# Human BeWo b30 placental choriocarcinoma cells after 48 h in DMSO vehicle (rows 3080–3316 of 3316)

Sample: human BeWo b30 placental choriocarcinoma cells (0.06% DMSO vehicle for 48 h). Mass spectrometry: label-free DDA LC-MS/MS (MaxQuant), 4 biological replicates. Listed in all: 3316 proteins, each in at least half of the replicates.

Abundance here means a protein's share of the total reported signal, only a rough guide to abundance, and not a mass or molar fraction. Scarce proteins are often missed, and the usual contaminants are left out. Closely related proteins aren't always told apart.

3080. NAT10 – RNA cytidine acetyltransferase: 3 ppm
3081. ASPH – Aspartyl/asparaginyl beta-hydroxylase: 3 ppm, seen in 3 of 4
3082. GMEB1 – Glucocorticoid modulatory element-binding protein 1: 3 ppm, seen in 3 of 4
3083. NECAP2 – Adaptin ear-binding coat-associated protein 2: 3 ppm
3084. PPME1 – Protein phosphatase methylesterase 1: 3 ppm
3085. MEX3C – RNA-binding E3 ubiquitin-protein ligase MEX3C: 3 ppm, seen in 3 of 4
3086. TLK2 – Serine/threonine-protein kinase tousled-like 2: 2.9 ppm
3087. ANPEP – Aminopeptidase N: 2.9 ppm
3088. WDR43 – WD repeat-containing protein 43: 2.9 ppm, seen in 3 of 4
3089. RPL15 – Large ribosomal subunit protein eL15: 2.9 ppm, seen in 3 of 4
3090. ASRGL1 – Isoaspartyl peptidase/L-asparaginase: 2.9 ppm, seen in 2 of 4
3091. LNPEP – Leucyl-cystinyl aminopeptidase: 2.9 ppm
3092. CAV1 – Caveolin-1: 2.9 ppm, seen in 3 of 4
3093. LDLR – Low-density lipoprotein receptor: 2.9 ppm, seen in 3 of 4
3094. ASF1A – Histone chaperone ASF1A: 2.9 ppm, seen in 3 of 4
3095. SCYL1 – N-terminal kinase-like protein: 2.9 ppm, seen in 3 of 4
3096. ANAPC7 – Anaphase-promoting complex subunit 7: 2.9 ppm, seen in 2 of 4
3097. DAP3 – Small ribosomal subunit protein mS29: 2.9 ppm, seen in 3 of 4
3098. HM13 – Signal peptide peptidase: 2.8 ppm, seen in 3 of 4
3099. C1orf21 – Uncharacterized protein C1orf21: 2.8 ppm
3100. PCBD1 – Pterin-4-alpha-carbinolamine dehydratase: 2.8 ppm, seen in 3 of 4
3101. EIF3L – Eukaryotic translation initiation factor 3 subunit L: 2.8 ppm
3102. TRAPPC12 – Trafficking protein particle complex subunit 12: 2.8 ppm, seen in 3 of 4
3103. PPIP5K2 – Inositol hexakisphosphate and diphosphoinositol-pentakisphosphate kinase 2: 2.8 ppm
3104. TNRC6B – Trinucleotide repeat-containing gene 6B protein: 2.8 ppm, seen in 3 of 4
3105. PURB – Transcriptional regulator protein Pur-beta: 2.8 ppm
3106. NUP155 – Nuclear pore complex protein Nup155: 2.8 ppm, seen in 3 of 4
3107. MRM1 – rRNA methyltransferase 1, mitochondrial: 2.8 ppm
3108. VAMP2 – Vesicle-associated membrane protein 2: 2.8 ppm, seen in 2 of 4
3109. MARS1 – Methionine--tRNA ligase, cytoplasmic: 2.8 ppm, seen in 3 of 4
3110. PRCP – Lysosomal Pro-X carboxypeptidase: 2.7 ppm, seen in 3 of 4
3111. NDUFS2 – NADH dehydrogenase [ubiquinone] iron-sulfur protein 2, mitochondrial: 2.7 ppm
3112. NUDT3 – Diphosphoinositol polyphosphate phosphohydrolase 1: 2.7 ppm
3113. COL1A1 – Collagen alpha-1(I) chain: 2.7 ppm, seen in 2 of 4
3114. GNL1 – Guanine nucleotide-binding protein-like 1: 2.7 ppm
3115. UBR4 – E3 ubiquitin-protein ligase UBR4: 2.7 ppm, seen in 2 of 4
3116. RAB5B – Ras-related protein Rab-5B: 2.7 ppm
3117. C11orf68 – UPF0696 protein C11orf68: 2.7 ppm, seen in 2 of 4
3118. SIN3B – Paired amphipathic helix protein Sin3b: 2.6 ppm, seen in 3 of 4
3119. RAB5A – Ras-related protein Rab-5A: 2.6 ppm, seen in 3 of 4
3120. NSRP1 – Nuclear speckle splicing regulatory protein 1: 2.6 ppm, seen in 3 of 4
3121. ITSN2 – Intersectin-2: 2.6 ppm, seen in 2 of 4
3122. SPCS1 – Signal peptidase complex subunit 1: 2.6 ppm
3123. XPNPEP1 – Xaa-Pro aminopeptidase 1: 2.6 ppm, seen in 3 of 4
3124. UBE2O – (E3-independent) E2 ubiquitin-conjugating enzyme: 2.6 ppm, seen in 2 of 4
3125. PTCD3 – Small ribosomal subunit protein mS39: 2.6 ppm, seen in 3 of 4
3126. TPP2 – Tripeptidyl-peptidase 2: 2.6 ppm, seen in 2 of 4
3127. PDE12 – 2',5'-phosphodiesterase 12: 2.6 ppm, seen in 3 of 4
3128. ATL2 – Atlastin-2: 2.6 ppm
3129. BZW1 – eIF5-mimic protein 2: 2.5 ppm, seen in 2 of 4
3130. ERCC6L2 – DNA excision repair protein ERCC-6-like 2: 2.5 ppm, seen in 2 of 4
3131. ALDH18A1 – Delta-1-pyrroline-5-carboxylate synthase: 2.5 ppm
3132. SRPK1 – SRSF protein kinase 1: 2.5 ppm, seen in 2 of 4
3133. VCPIP1 – Deubiquitinating protein VCPIP1: 2.5 ppm
3134. PPM1F – Protein phosphatase 1F: 2.5 ppm
3135. RALB – Ras-related protein Ral-B: 2.5 ppm
3136. CELF1 – CUGBP Elav-like family member 1: 2.5 ppm
3137. ATP5MG – ATP synthase F(0) complex subunit g, mitochondrial: 2.5 ppm, seen in 3 of 4
3138. SASS6 – Spindle assembly abnormal protein 6 homolog: 2.5 ppm, seen in 3 of 4
3139. ARL2BP – ADP-ribosylation factor-like protein 2-binding protein: 2.5 ppm, seen in 3 of 4
3140. RAB3GAP1 – Rab3 GTPase-activating protein catalytic subunit: 2.5 ppm, seen in 3 of 4
3141. MRPL19 – Large ribosomal subunit protein bL19m: 2.5 ppm, seen in 2 of 4
3142. ASAH1 – Acid ceramidase: 2.4 ppm, seen in 2 of 4
3143. DNAJC19 – Mitochondrial import inner membrane translocase subunit TIM14: 2.4 ppm
3144. ZC3HC1 – Zinc finger C3HC-type protein 1: 2.4 ppm, seen in 3 of 4
3145. MEAK7 – MTOR-associated protein MEAK7: 2.4 ppm, seen in 2 of 4
3146. KDM2B – Lysine-specific demethylase 2B: 2.4 ppm, seen in 3 of 4
3147. AHCYL2 – Adenosylhomocysteinase 3: 2.4 ppm, seen in 3 of 4
3148. SETD2 – Histone-lysine N-methyltransferase SETD2: 2.4 ppm, seen in 3 of 4
3149. C1orf174 – UPF0688 protein C1orf174: 2.4 ppm
3150. CACNA2D1 – Voltage-dependent calcium channel subunit alpha-2/delta-1: 2.4 ppm, seen in 3 of 4
3151. DHPS – Deoxyhypusine synthase: 2.4 ppm
3152. FRS2 – Fibroblast growth factor receptor substrate 2: 2.4 ppm, seen in 2 of 4
3153. UFL1 – E3 UFM1-protein ligase 1: 2.4 ppm, seen in 2 of 4
3154. ANKMY2 – Ankyrin repeat and MYND domain-containing protein 2: 2.4 ppm, seen in 3 of 4
3155. SMYD2 – N-lysine methyltransferase SMYD2: 2.3 ppm, seen in 2 of 4
3156. THTPA – Thiamine-triphosphatase: 2.3 ppm
3157. WDR5 – WD repeat-containing protein 5: 2.3 ppm, seen in 3 of 4
3158. GTF3C2 – General transcription factor 3C polypeptide 2: 2.3 ppm, seen in 3 of 4
3159. NEK7 – Serine/threonine-protein kinase Nek7: 2.3 ppm, seen in 2 of 4
3160. EBAG9 – Receptor-binding cancer antigen expressed on SiSo cells: 2.3 ppm, seen in 2 of 4
3161. RUFY3 – Protein RUFY3: 2.3 ppm, seen in 3 of 4
3162. HTRA2 – Serine protease HTRA2, mitochondrial: 2.3 ppm, seen in 3 of 4
3163. PRPSAP2 – Phosphoribosyl pyrophosphate synthase-associated protein 2: 2.3 ppm, seen in 3 of 4
3164. RASSF8 – Ras association domain-containing protein 8: 2.3 ppm, seen in 2 of 4
3165. PEX5 – Peroxisomal targeting signal 1 receptor: 2.3 ppm
3166. KHDRBS3 – KH domain-containing, RNA-binding, signal transduction-associated protein 3: 2.3 ppm
3167. SIPA1L1 – Signal-induced proliferation-associated 1-like protein 1: 2.3 ppm, seen in 3 of 4
3168. PTS – 6-pyruvoyl tetrahydrobiopterin synthase: 2.2 ppm, seen in 2 of 4
3169. SMU1 – WD40 repeat-containing protein SMU1: 2.2 ppm, seen in 3 of 4
3170. SH2D4A – SH2 domain-containing protein 4A: 2.2 ppm, seen in 2 of 4
3171. ERCC6L – DNA excision repair protein ERCC-6-like: 2.2 ppm, seen in 3 of 4
3172. APMAP – Adipocyte plasma membrane-associated protein: 2.2 ppm, seen in 2 of 4
3173. KIAA0319L – Dyslexia-associated protein KIAA0319-like protein: 2.2 ppm, seen in 2 of 4
3174. CEP85L – Centrosomal protein of 85 kDa-like: 2.2 ppm, seen in 3 of 4
3175. ZDHHC5 – Palmitoyltransferase ZDHHC5: 2.2 ppm, seen in 2 of 4
3176. EIF2B2 – Translation initiation factor eIF2B subunit beta: 2.1 ppm
3177. EMC8 – ER membrane protein complex subunit 8: 2.1 ppm, seen in 2 of 4
3178. KCTD15 – BTB/POZ domain-containing protein KCTD15: 2.1 ppm, seen in 2 of 4
3179. CPNE1 – Copine-1: 2.1 ppm, seen in 2 of 4
3180. SCO2 – Protein SCO2 homolog, mitochondrial: 2.1 ppm, seen in 3 of 4
3181. RILPL1 – RILP-like protein 1: 2.1 ppm
3182. ANKRD20A12P – Putative ankyrin repeat domain-containing protein 20A12 pseudogene: 2.1 ppm, seen in 2 of 4
3183. GULP1 – PTB domain-containing engulfment adapter protein 1: 2.1 ppm, seen in 3 of 4
3184. GAK – Cyclin-G-associated kinase: 2.1 ppm, seen in 3 of 4
3185. RUNX1 – Runt-related transcription factor 1: 2 ppm, seen in 3 of 4
3186. ABI2 – Abl interactor 2: 2 ppm, seen in 2 of 4
3187. ZNF106 – Zinc finger protein 106: 2 ppm, seen in 2 of 4
3188. TANC1 – Protein TANC1: 2 ppm, seen in 2 of 4
3189. WBP2 – WW domain-binding protein 2: 2 ppm, seen in 2 of 4
3190. RAB10 – Ras-related protein Rab-10: 2 ppm, seen in 3 of 4
3191. GBE1 – 1,4-alpha-glucan-branching enzyme: 2 ppm, seen in 3 of 4
3192. EIF4G3 – Eukaryotic translation initiation factor 4 gamma 3: 2 ppm, seen in 3 of 4
3193. TMPRSS11A – Transmembrane protease serine 11A: 2 ppm, seen in 2 of 4
3194. MTCL1 – Microtubule cross-linking factor 1: 2 ppm, seen in 2 of 4
3195. LILRA3 – Leukocyte immunoglobulin-like receptor subfamily A member 3: 2 ppm, seen in 2 of 4
3196. BAG5 – BAG family molecular chaperone regulator 5: 2 ppm, seen in 3 of 4
3197. KIF27 – Kinesin-like protein KIF27: 2 ppm, seen in 3 of 4
3198. NDUFC1 – NADH dehydrogenase [ubiquinone] 1 subunit C1, mitochondrial: 1.9 ppm, seen in 2 of 4
3199. FOSL2 – Fos-related antigen 2: 1.9 ppm, seen in 3 of 4
3200. CASP7 – Caspase-7: 1.9 ppm
3201. SNX4 – Sorting nexin-4: 1.9 ppm
3202. WDR26 – WD repeat-containing protein 26: 1.9 ppm, seen in 3 of 4
3203. MBIP – MAP3K12-binding inhibitory protein 1: 1.9 ppm, seen in 3 of 4
3204. TP53I3 – Quinone oxidoreductase PIG3: 1.9 ppm, seen in 2 of 4
3205. LARP1B – La-related protein 1B: 1.8 ppm, seen in 3 of 4
3206. MTMR12 – Myotubularin-related protein 12: 1.8 ppm, seen in 2 of 4
3207. CHD7 – Chromodomain-helicase-DNA-binding protein 7: 1.8 ppm, seen in 2 of 4
3208. TANK – TRAF family member-associated NF-kappa-B activator: 1.8 ppm, seen in 3 of 4
3209. GATD1 – Glutamine amidotransferase-like class 1 domain-containing protein 1: 1.8 ppm, seen in 3 of 4
3210. CDCA7 – Cell division cycle-associated protein 7: 1.8 ppm, seen in 3 of 4
3211. SETDB1 – Histone-lysine N-methyltransferase SETDB1: 1.8 ppm, seen in 2 of 4
3212. ACD – Adrenocortical dysplasia protein homolog: 1.8 ppm, seen in 3 of 4
3213. AGK – Acylglycerol kinase, mitochondrial: 1.7 ppm, seen in 3 of 4
3214. NDE1 – Nuclear distribution protein nudE homolog 1: 1.7 ppm, seen in 2 of 4
3215. STXBP1 – Syntaxin-binding protein 1: 1.7 ppm, seen in 3 of 4
3216. NACC1 – Nucleus accumbens-associated protein 1: 1.7 ppm, seen in 2 of 4
3217. TMEM237 – Transmembrane protein 237: 1.7 ppm
3218. CDC37L1 – Hsp90 co-chaperone Cdc37-like 1: 1.6 ppm, seen in 2 of 4
3219. DDX10 – Probable ATP-dependent RNA helicase DDX10: 1.6 ppm, seen in 3 of 4
3220. USP8 – Ubiquitin carboxyl-terminal hydrolase 8: 1.6 ppm, seen in 3 of 4
3221. NFE2L3 – Nuclear factor erythroid 2-related factor 3: 1.6 ppm
3222. RPA1 – Replication protein A 70 kDa DNA-binding subunit: 1.6 ppm, seen in 2 of 4
3223. STXBP2 – Syntaxin-binding protein 2: 1.6 ppm, seen in 2 of 4
3224. SGTB – Small glutamine-rich tetratricopeptide repeat-containing protein beta: 1.6 ppm, seen in 2 of 4
3225. RAPGEF1 – Rap guanine nucleotide exchange factor 1: 1.6 ppm, seen in 2 of 4
3226. EHMT2 – Histone-lysine N-methyltransferase EHMT2: 1.5 ppm, seen in 2 of 4
3227. ALDH9A1 – 4-trimethylaminobutyraldehyde dehydrogenase: 1.5 ppm, seen in 2 of 4
3228. TACO1 – Translational activator of cytochrome c oxidase 1: 1.5 ppm, seen in 2 of 4
3229. ECI2 – Enoyl-CoA delta isomerase 2: 1.5 ppm, seen in 2 of 4
3230. PLCB3 – 1-phosphatidylinositol 4,5-bisphosphate phosphodiesterase beta-3: 1.5 ppm, seen in 3 of 4
3231. DNAJC3 – DnaJ homolog subfamily C member 3: 1.5 ppm, seen in 2 of 4
3232. DRG1 – Developmentally-regulated GTP-binding protein 1: 1.5 ppm
3233. CADM4 – Cell adhesion molecule 4: 1.5 ppm, seen in 2 of 4
3234. AFAP1 – Actin filament-associated protein 1: 1.5 ppm, seen in 3 of 4
3235. DDX23 – Probable ATP-dependent RNA helicase DDX23: 1.5 ppm, seen in 3 of 4
3236. GCN1 – Stalled ribosome sensor GCN1: 1.4 ppm, seen in 2 of 4
3237. AHDC1 – Transcription factor Gibbin: 1.4 ppm, seen in 3 of 4
3238. PRPF8 – Pre-mRNA-processing-splicing factor 8: 1.4 ppm, seen in 2 of 4
3239. BTAF1 – TATA-binding protein-associated factor 172: 1.4 ppm, seen in 2 of 4
3240. TRIP12 – E3 ubiquitin-protein ligase TRIP12: 1.4 ppm, seen in 2 of 4
3241. ACTN3 – Alpha-actinin-3: 1.4 ppm, seen in 2 of 4
3242. PLEKHF1 – Pleckstrin homology domain-containing family F member 1: 1.3 ppm, seen in 2 of 4
3243. GBP2 – Guanylate-binding protein 2: 1.3 ppm, seen in 3 of 4
3244. RECQL4 – ATP-dependent DNA helicase Q4: 1.3 ppm, seen in 3 of 4
3245. PCNT – Pericentrin: 1.3 ppm, seen in 3 of 4
3246. ZNHIT3 – Zinc finger HIT domain-containing protein 3: 1.3 ppm, seen in 2 of 4
3247. TEX264 – Testis-expressed protein 264: 1.3 ppm, seen in 2 of 4
3248. CPT2 – Carnitine O-palmitoyltransferase 2, mitochondrial: 1.3 ppm, seen in 2 of 4
3249. ATP5F1C – ATP synthase F(1) complex subunit gamma, mitochondrial: 1.3 ppm, seen in 3 of 4
3250. AGGF1 – Angiogenic factor with G patch and FHA domains 1: 1.2 ppm, seen in 2 of 4
3251. TEX10 – Testis-expressed protein 10: 1.2 ppm, seen in 2 of 4
3252. EIF4A3 – Eukaryotic initiation factor 4A-III: 1.2 ppm, seen in 2 of 4
3253. FILIP1L – Filamin A-interacting protein 1-like: 1.2 ppm, seen in 2 of 4
3254. CCDC91 – Coiled-coil domain-containing protein 91: 1.2 ppm, seen in 2 of 4
3255. LAS1L – Ribosomal biogenesis protein LAS1L: 1.1 ppm, seen in 2 of 4
3256. MYO18A – Unconventional myosin-XVIIIa: 1.1 ppm, seen in 2 of 4
3257. GGPS1 – Geranylgeranyl pyrophosphate synthase: 1.1 ppm, seen in 2 of 4
3258. TCF3 – Transcription factor E2-alpha: 1.1 ppm, seen in 2 of 4
3259. LRRCC1 – Leucine-rich repeat and coiled-coil domain-containing protein 1: 1.1 ppm, seen in 2 of 4
3260. KSR1 – Kinase suppressor of Ras 1: 1.1 ppm, seen in 2 of 4
3261. IRF6 – Interferon regulatory factor 6: 1.1 ppm, seen in 2 of 4
3262. RHOG – Rho-related GTP-binding protein RhoG: 1.1 ppm, seen in 3 of 4
3263. OTULIN – Ubiquitin thioesterase otulin: 1.1 ppm, seen in 2 of 4
3264. HRAS: 1 ppm, seen in 2 of 4
3265. CDK4 – Cyclin-dependent kinase 4: 1 ppm, seen in 2 of 4
3266. MACO1 – Macoilin: 1 ppm, seen in 2 of 4
3267. RAD18 – E3 ubiquitin-protein ligase RAD18: 1 ppm, seen in 2 of 4
3268. NF2 – Merlin: 0.99 ppm
3269. AP3B1 – AP-3 complex subunit beta-1: 0.94 ppm, seen in 2 of 4
3270. VWA8 – von Willebrand factor A domain-containing protein 8: 0.93 ppm, seen in 2 of 4
3271. PVR – Poliovirus receptor: 0.91 ppm, seen in 2 of 4
3272. USP16 – Ubiquitin carboxyl-terminal hydrolase 16: 0.91 ppm, seen in 3 of 4
3273. SUPT7L – STAGA complex 65 subunit gamma: 0.9 ppm, seen in 2 of 4
3274. MYBL2 – Myb-related protein B: 0.9 ppm, seen in 2 of 4
3275. POLDIP2 – Polymerase delta-interacting protein 2: 0.88 ppm, seen in 2 of 4
3276. CTSA – Lysosomal protective protein: 0.87 ppm, seen in 2 of 4
3277. PFKM – ATP-dependent 6-phosphofructokinase, muscle type: 0.86 ppm, seen in 2 of 4
3278. ACADVL – Very long-chain specific acyl-CoA dehydrogenase, mitochondrial: 0.84 ppm, seen in 2 of 4
3279. MARK3 – MAP/microtubule affinity-regulating kinase 3: 0.82 ppm, seen in 2 of 4
3280. SP100 – Nuclear autoantigen Sp-100: 0.82 ppm, seen in 2 of 4
3281. RCN3 – Reticulocalbin-3: 0.81 ppm, seen in 2 of 4
3282. RMDN1 – Regulator of microtubule dynamics protein 1: 0.81 ppm, seen in 2 of 4
3283. NBN – Nibrin: 0.8 ppm, seen in 2 of 4
3284. NPLOC4 – Nuclear protein localization protein 4 homolog: 0.77 ppm, seen in 2 of 4
3285. GFM1 – Elongation factor G, mitochondrial: 0.75 ppm, seen in 2 of 4
3286. COL4A1 – Collagen alpha-1(IV) chain: 0.7 ppm, seen in 2 of 4
3287. AAMDC – Mth938 domain-containing protein: 0.67 ppm, seen in 2 of 4
3288. RP9 – Retinitis pigmentosa 9 protein: 0.66 ppm, seen in 2 of 4
3289. LAP3 – Cytosol aminopeptidase: 0.66 ppm, seen in 2 of 4
3290. NHS – Actin remodeling regulator NHS: 0.65 ppm, seen in 3 of 4
3291. PES1 – Pescadillo homolog: 0.65 ppm, seen in 2 of 4
3292. CBS – Cystathionine beta-synthase: 0.62 ppm, seen in 2 of 4
3293. IVD – Isovaleryl-CoA dehydrogenase, mitochondrial: 0.62 ppm, seen in 2 of 4
3294. TANC2 – Protein TANC2: 0.6 ppm, seen in 2 of 4
3295. ARIH2 – E3 ubiquitin-protein ligase ARIH2: 0.59 ppm, seen in 2 of 4
3296. HLA-E – HLA class I histocompatibility antigen, alpha chain E: 0.57 ppm, seen in 2 of 4
3297. CYRIB – CYFIP-related Rac1 interactor B: 0.56 ppm, seen in 2 of 4
3298. CWC25 – Pre-mRNA-splicing factor CWC25 homolog: 0.55 ppm, seen in 2 of 4
3299. ADPGK – ADP-dependent glucokinase: 0.55 ppm, seen in 2 of 4
3300. HNRNPUL2 – Heterogeneous nuclear ribonucleoprotein U-like protein 2: 0.54 ppm, seen in 2 of 4
3301. NIN – Ninein: 0.52 ppm, seen in 2 of 4
3302. HSPG2 – Basement membrane-specific heparan sulfate proteoglycan core protein: 0.51 ppm, seen in 2 of 4
3303. MBP – Myelin basic protein: 0.51 ppm, seen in 2 of 4
3304. G6PD – Glucose-6-phosphate 1-dehydrogenase: 0.5 ppm, seen in 2 of 4
3305. PLEKHA7 – Pleckstrin homology domain-containing family A member 7: 0.49 ppm, seen in 2 of 4
3306. MFF – Mitochondrial fission factor: 0.48 ppm, seen in 2 of 4
3307. ATAD3A – ATPase family AAA domain-containing protein 3A: 0.4 ppm, seen in 2 of 4
3308. IPO9 – Importin-9: 0.37 ppm, seen in 2 of 4
3309. HSPB1 – Heat shock protein beta-1: 0.21 ppm, seen in 3 of 4
3310. PSMD3 – 26S proteasome non-ATPase regulatory subunit 3: 0.2 ppm, seen in 2 of 4
3311. CAVIN1 – Caveolae-associated protein 1: 0.18 ppm, seen in 2 of 4
3312. ZNF281 – Zinc finger protein 281: 0.18 ppm, seen in 2 of 4
3313. AEBP2 – Zinc finger protein AEBP2: 0.17 ppm, seen in 2 of 4
3314. TBCEL – Tubulin-specific chaperone cofactor E-like protein: 0.12 ppm, seen in 2 of 4
3315. NCBP1 – Nuclear cap-binding protein subunit 1: 0.032 ppm, seen in 2 of 4
3316. MARCKS – Myristoylated alanine-rich C-kinase substrate: 0.029 ppm, seen in 2 of 4